# Vibrio cholerae rpsI (Small ribosomal subunit protein uS9)

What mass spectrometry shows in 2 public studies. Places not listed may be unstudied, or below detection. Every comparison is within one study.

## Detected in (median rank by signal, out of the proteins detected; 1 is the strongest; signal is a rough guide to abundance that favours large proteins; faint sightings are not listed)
cultured cells; rank 17 of 2200 (1 study)

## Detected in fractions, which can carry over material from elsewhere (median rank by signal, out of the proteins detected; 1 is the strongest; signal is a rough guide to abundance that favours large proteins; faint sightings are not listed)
cultured cells, membranes; rank 180 of 1700 (1 study)

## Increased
luxO and hapR double knockout vs luxO knockout, in Vibrio cholerae cells: 1.5× (n=4)

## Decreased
rpoN knockout vs wild type, in Vibrio cholerae cells: 1.6× (n=4)
luxO knockout vs wild type, in Vibrio cholerae cells: 1.5× (n=4)